## QARS1 (Glutamine--tRNA ligase), Bos taurus [Q3MHH4]

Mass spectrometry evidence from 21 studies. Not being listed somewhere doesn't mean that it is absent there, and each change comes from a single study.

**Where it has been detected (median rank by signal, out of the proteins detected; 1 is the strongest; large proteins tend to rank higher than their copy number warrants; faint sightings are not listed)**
rumen epithelium | rank 210 of 3000 (1 study)
granulosa cells | rank 420 of 4100 (1 study)
blastocyst | rank 370 of 2200 (2 studies, 360 to 380)
kidney | rank 590 of 5200 (1 study)
myoblasts | rank 570 of 4800 (1 study)
arcuate nucleus | rank 740 of 4300 (1 study)
submandibular gland | rank 670 of 3100 (1 study)
endometrial epithelial cells | rank 580 of 1700 (1 study)
anterior pituitary | rank 880 of 3800 (1 study)
MDBK cells | rank 860 of 3100 (1 study)
MDBK cells (Bos taurus with Caprine alphaherpesvirus 1) | rank 900 of 3100 (1 study)
corpus luteum | rank 750 of 1700 (1 study)
testis | rank 1400 of 4400 (1 study)
milk somatic cells | rank 830 of 1500 (1 study)
cumulus cells | rank 1000 of 2100 (1 study)
8-12 cell embryo | rank 880 of 1600 (1 study)
4-6 cell embryo | rank 950 of 1600 (1 study)
embryo | rank 1000 of 1700 (1 study)
soft palate epithelial cells (Bos taurus with Foot-and-mouth disease virus) | rank 1400 of 2400 (1 study)
peripheral blood lymphocytes | rank 1300 of 1900 (1 study)

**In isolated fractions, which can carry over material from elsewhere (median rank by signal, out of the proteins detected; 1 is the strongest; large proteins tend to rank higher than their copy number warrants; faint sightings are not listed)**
uterine fluid, extracellular vesicles | rank 320 of 1200 (1 study)

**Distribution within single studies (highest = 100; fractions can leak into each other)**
blastocyst 100, 8-12 cell embryo 27, 4-6 cell embryo 25

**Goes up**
blastocyst vs 8-12 cell stage [pools of 4 in vivo-developed embryos from Holstein donor cows]: 6.4× (n=4)
heat inactivation after EV depletion vs no heat inactivation [small extracellular vesicles isolated by ultracentrifugation from foetal bovine serum]: 2.2× (n=3)
heat inactivation after EV depletion vs heat inactivation before EV depletion [small extracellular vesicles isolated by ultracentrifugation from foetal bovine serum]: 2.4× (n=3)

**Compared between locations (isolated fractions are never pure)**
ovarian cortex vs ovarian medulla [Bos taurus decellularized extracellular matrix]: 1.7× lower (n=10)